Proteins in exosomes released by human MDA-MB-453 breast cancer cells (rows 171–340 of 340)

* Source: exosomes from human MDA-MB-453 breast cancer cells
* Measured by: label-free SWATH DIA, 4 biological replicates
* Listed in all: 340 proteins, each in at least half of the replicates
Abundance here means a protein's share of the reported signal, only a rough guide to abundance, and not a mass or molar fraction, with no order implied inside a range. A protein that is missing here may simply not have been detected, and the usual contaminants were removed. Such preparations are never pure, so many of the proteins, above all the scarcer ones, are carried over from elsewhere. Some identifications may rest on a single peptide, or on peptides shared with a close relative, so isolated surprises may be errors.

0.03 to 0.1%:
gene	name	annotated in
ARPC5	Actin-related protein 2/3 complex subunit 5	cytoplasm and cytoskeleton
GRB2	Growth factor receptor-bound protein 2	nucleus and cytoplasm

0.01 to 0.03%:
gene name	name	annotated in
ACTR2	Actin-related protein 2	cytoplasm and cytoskeleton
ACTR3	Actin-related protein 3	cytoplasm and cytoskeleton
ADAM15	Disintegrin and metalloproteinase domain-containing protein 15	endomembrane system and cell junction
AGR2	Anterior gradient protein 2 homolog	secreted and endoplasmic reticulum
ALDOC	Fructose-bisphosphate aldolase C	
ANXA11	Annexin A11	cytoplasm and melanosome
ANXA7	Annexin A7	
APRT	Adenine phosphoribosyltransferase	cytoplasm
ATP1B3	Sodium/potassium-transporting ATPase subunit beta-3	apical cell membrane and basolateral cell membrane
BAIAP2	BAR/IMD domain-containing adapter protein 2	cytoplasm and membrane
BCAM	Basal cell adhesion molecule	cell membrane
BROX	BRO1 domain-containing protein BROX	nucleus
BSG	Basigin	melanosome and cell membrane
C3	Complement C3	secreted and cell surface
CCT6A	T-complex protein 1 subunit zeta	cytoplasm
CCT7	T-complex protein 1 subunit eta	cytoplasm
CDCP1	CUB domain-containing protein 1	cell membrane and secreted
CLDN3	Claudin-3	cell junction and tight junction
CLTA	Clathrin light chain A	cytoplasmic vesicle membrane and membrane
CLU	Clusterin	secreted and cytoplasm
CTNNA1	Catenin alpha-1	cytoplasm and cytoskeleton
CTNND1	Catenin delta-1	cell junction and adherens junction
DSP	Desmoplakin	cell junction and desmosome
EIF4A1	Eukaryotic initiation factor 4A-I	cytoplasm and perinuclear region
ENTPD2	Ectonucleoside triphosphate diphosphohydrolase 2	cell membrane and endoplasmic reticulum
F11R	Junctional adhesion molecule A	cell junction and tight junction
FLOT2	Flotillin-2	cell membrane and membrane
GSN	Gelsolin	cytoplasm and cytoskeleton
H3-4	Histone H3.1t	nucleus and chromosome
HSPB1	Heat shock protein beta-1	cytoplasm and nucleus
HSPD1	60 kDa heat shock protein, mitochondrial	mitochondrion
ILK	Scaffold protein ILK	cell junction and focal adhesion
ISOC1	Isochorismatase domain-containing protein 1	
ITGB5	Integrin beta-5	cell membrane
KRT18	Keratin, type I cytoskeletal 18	nucleus and cytoplasm
KRT8	Keratin, type II cytoskeletal 8	cytoplasm and nucleus
LAMA5	Laminin subunit alpha-5	secreted and extracellular space
LGALS1	Galectin-1	secreted and extracellular space
LLGL2	LLGL scribble cell polarity complex component 2	cytoplasm
MAL2	Protein MAL2	cell membrane and apical cell membrane
MFGE8	Lactadherin	membrane and secreted
MSN	Moesin	cell membrane and cytoplasm
MUC5B	Mucin-5B	secreted
MVB12A	Multivesicular body subunit 12A	cytoplasm and nucleus
PACSIN2	Protein kinase C and casein kinase substrate in neurons protein 2	cytoplasm and cytoskeleton
PARP1	Poly [ADP-ribose] polymerase 1	chromosome and nucleus
PGAM1	Phosphoglycerate mutase 1	
PKP3	Plakophilin-3	nucleus and cell junction
PSMA4	Proteasome subunit alpha type-4	cytoplasm and nucleus
PSMA7	Proteasome subunit alpha type-7	cytoplasm and nucleus
PSMD12	26S proteasome non-ATPase regulatory subunit 12	
PTP4A1	Protein tyrosine phosphatase type IVA 1	cell membrane and early endosome
RAB14	Ras-related protein Rab-14	recycling endosome and early endosome membrane
RAB21	Ras-related protein Rab-21	endoplasmic reticulum and Golgi
RAB35	Ras-related protein Rab-35	cell membrane and membrane
RAB8A	Ras-related protein Rab-8A	cell membrane and Golgi
RALB	Ras-related protein Ral-B	cell membrane and midbody
RAP2B	Ras-related protein Rap-2b	recycling endosome membrane
RHOB	Rho-related GTP-binding protein RhoB	late endosome membrane and cell membrane
RHOC	Rho-related GTP-binding protein RhoC	cell membrane and cleavage furrow
RPL12	Large ribosomal subunit protein uL11	cytoplasm
RPL14	Large ribosomal subunit protein eL14	cytoplasm
RPL15	Large ribosomal subunit protein eL15	cytoplasm
RPS2	Small ribosomal subunit protein uS5	cytoplasm and nucleus
RRAS	Ras-related protein R-Ras	cell membrane
S100A10	Protein S100-A10	
SERINC5	Serine incorporator 5	cell membrane and cytoplasm
SLC12A2	Solute carrier family 12 member 2	basolateral cell membrane
SLC2A1	Solute carrier family 2, facilitated glucose transporter member 1	cell membrane and melanosome
ST14	Suppressor of tumorigenicity 14 protein	membrane
STIM2	Stromal interaction molecule 2	endoplasmic reticulum
TLN1	Talin-1	cell projection and ruffle membrane
TPBG	Trophoblast glycoprotein	cell membrane
TPT1	Translationally-controlled tumor protein	cytoplasm
TSPAN14	Tetraspanin-14	cell membrane
TSPAN4	Tetraspanin-4	cell membrane
TTYH3	Protein tweety homolog 3	cell membrane
TUBB4B	Tubulin beta-4B chain	cytoplasm and cytoskeleton
TXN	Thioredoxin	nucleus and cytoplasm
UBA52	Ubiquitin-ribosomal protein eL40 fusion protein	cytoplasm and nucleus
VPS37B	Vacuolar protein sorting-associated protein 37B	late endosome membrane
VPS37C	Vacuolar protein sorting-associated protein 37C	late endosome membrane
YWHAE	14-3-3 protein epsilon	nucleus and cytoplasm
YWHAG	14-3-3 protein gamma	cytoplasm and cytosol
YWHAH	14-3-3 protein eta	

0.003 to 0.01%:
gene	description	annotated in
ANXA3	Annexin A3	
ARG1	Arginase-1	cytoplasm and cytoplasmic granule
ATP6V0D1	V-type proton ATPase subunit d 1	membrane and lysosome
BLVRB	Flavin reductase (NADPH)	cytoplasm
C4A	Complement C4-A	secreted and synapse
CA2	Carbonic anhydrase 2	cytoplasm and cell membrane
CALM1	Calmodulin	
CD44	CD44 antigen	cell membrane and cell projection
CHMP2A	Charged multivesicular body protein 2a	late endosome membrane and nucleus
CHMP4B	Charged multivesicular body protein 4b	cytoplasm and cytosol
CP	Ceruloplasmin	secreted
CTSD	Cathepsin D	lysosome and melanosome
DNAJA1	DnaJ homolog subfamily A member 1	membrane and cytoplasm
EHD4	EH domain-containing protein 4	early endosome membrane and recycling endosome membrane
ENPP1	Ectonucleotide pyrophosphatase/phosphodiesterase family member 1	cell membrane and basolateral cell membrane
EPHA4	Ephrin type-A receptor 4	cell membrane and cell projection
GGCT	Gamma-glutamylcyclotransferase	
GPRC5A	Retinoic acid-induced protein 3	cell membrane and cytoplasmic vesicle membrane
HLA-A	HLA class I histocompatibility antigen, A alpha chain	cell membrane and endoplasmic reticulum
HLA-B	HLA class I histocompatibility antigen, B alpha chain	cell membrane and endoplasmic reticulum
HSPA5	Endoplasmic reticulum chaperone BiP	endoplasmic reticulum and melanosome
LAMP1	Lysosome-associated membrane glycoprotein 1	lysosome and endosome membrane
LDHB	L-lactate dehydrogenase B chain	cytoplasm and mitochondrion
LIN7C	Protein lin-7 homolog C	cell membrane and basolateral cell membrane
MUC1	Mucin-1	apical cell membrane and secreted
MUC5AC	Mucin-5AC	secreted
MVP	Major vault protein	cytoplasm and nucleus
NCSTN	Nicastrin	membrane and cytoplasmic vesicle membrane
PDCD6	Programmed cell death protein 6	endoplasmic reticulum and cytoplasmic vesicle
PPP1CA	Serine/threonine-protein phosphatase PP1-alpha catalytic subunit	cytoplasm and nucleus
PSMA3	Proteasome subunit alpha type-3	cytoplasm and nucleus
PSMB2	Proteasome subunit beta type-2	cytoplasm and nucleus
PSMB4	Proteasome subunit beta type-4	cytoplasm and nucleus
PSMB6	Proteasome subunit beta type-6	cytoplasm and nucleus
RALA	Ras-related protein Ral-A	cell membrane and cleavage furrow
S100A8	Protein S100-A8	secreted and cytoplasm
SCARB1	Scavenger receptor class B member 1	cell membrane and membrane
SERPINF1	Pigment epithelium-derived factor	secreted and melanosome
SLC25A5	ADP/ATP translocase 2	mitochondrion and membrane
SLC7A2	Cationic amino acid transporter 2	cell membrane
SLC7A5	Large neutral amino acids transporter small subunit 1	apical cell membrane and cell membrane
SRSF2	Serine/arginine-rich splicing factor 2	nucleus and nucleoplasm
SYNGR2	Synaptogyrin-2	cytoplasmic vesicle membrane and cytoplasmic vesicle
TMED10	Transmembrane emp24 domain-containing protein 10	endoplasmic reticulum and Golgi
TMED2	Transmembrane emp24 domain-containing protein 2	cytoplasmic vesicle membrane and cytoplasmic vesicle
TMED7	Transmembrane emp24 domain-containing protein 7	endoplasmic reticulum and Golgi
VIM	Vimentin	cytoplasm and cytoskeleton
VPS28	Vacuolar protein sorting-associated protein 28 homolog	cell membrane and late endosome membrane
XRCC5	X-ray repair cross-complementing protein 5	nucleus and nucleolus

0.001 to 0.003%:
gene	protein	annotated in
AZGP1	Zinc-alpha-2-glycoprotein	secreted
CD63	CD63 antigen	cell membrane and lysosome
CDH1	Cadherin-1	cell junction and adherens junction
COL12A1	Collagen alpha-1(XII) chain	secreted and extracellular space
ERGIC1	Endoplasmic reticulum-Golgi intermediate compartment protein 1	endoplasmic reticulum and Golgi
FBP1	Fructose-1,6-bisphosphatase 1	
FN1	Fibronectin	secreted and extracellular space
FTL	Ferritin light chain	cytoplasmic vesicle and autophagosome
HAPLN1	Hyaluronan and proteoglycan link protein 1	secreted and extracellular space
LYZ	Lysozyme C	secreted
MYO1B	Unconventional myosin-Ib	
P4HB	Protein disulfide-isomerase	endoplasmic reticulum and melanosome
PPIB	Peptidyl-prolyl cis-trans isomerase B	virion and endoplasmic reticulum
PTTG1IP	Pituitary tumor-transforming gene 1 protein-interacting protein	membrane and cytoplasm
PTX3	Pentraxin-related protein PTX3	secreted
RAB10	Ras-related protein Rab-10	cytoplasmic vesicle membrane and Golgi
RDX	Radixin	cell membrane and cytoplasm
RHOG	Rho-related GTP-binding protein RhoG	cell membrane
RPL7	Large ribosomal subunit protein uL30	cytoplasm
SLC44A1	Choline transporter-like protein 1	cell membrane and mitochondrion
SRI	Sorcin	cytoplasm and sarcoplasmic reticulum membrane
VCL	Vinculin	cell membrane and cell junction

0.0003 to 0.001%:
gene	protein name	annotated in
BASP1	Brain acid soluble protein 1	cell membrane and cell projection
CD151	CD151 antigen	cell membrane
CD47	Leukocyte surface antigen CD47	cell membrane
CD82	CD82 antigen	cell membrane and cytoplasmic vesicle
FTH1	Ferritin heavy chain	cytoplasm and lysosome
GFRA1	GDNF family receptor alpha-1	cell membrane and Golgi
M6PR	Cation-dependent mannose-6-phosphate receptor	lysosome
MDH2	Malate dehydrogenase, mitochondrial	mitochondrion
RAB5A	Ras-related protein Rab-5A	cell membrane and early endosome membrane
S100A9	Protein S100-A9	secreted and cytoplasm
TMED3	Transmembrane emp24 domain-containing protein 3	endoplasmic reticulum and Golgi

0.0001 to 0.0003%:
gene	description	annotated in
NCKAP1	Nck-associated protein 1	cell membrane and cell projection